Title: SAUSA300_0656, DUF985 domain-containing protein in Staphylococcus aureus

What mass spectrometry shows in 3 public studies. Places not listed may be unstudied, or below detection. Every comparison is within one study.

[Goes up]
cells of Staphylococcus aureus USA300 LAC grown in TSB; 6 h vs 3 h of growth: 2.1x (n=4)
cells of Staphylococcus aureus USA300 LAC grown in TSB; 16 h vs 3 h of growth: 2.1x (n=4)

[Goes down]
Staphylococcus aureus JE2 (MRSA) cultures grown on agar; growth on bovine serum vs growth on BHI: quantified only in BHI (n=5)
Staphylococcus aureus JE2 (MRSA) cultures grown on agar; growth in milk vs growth on BHI: quantified only in BHI (n=5)

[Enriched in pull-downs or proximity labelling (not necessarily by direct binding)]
Staphylococcus aureus USA300 Lac (JE2) cells, UV-irradiated, biotin-clicked and streptavidin-enriched; 6 µM L15 probe vs DMSO: 2x (n=4)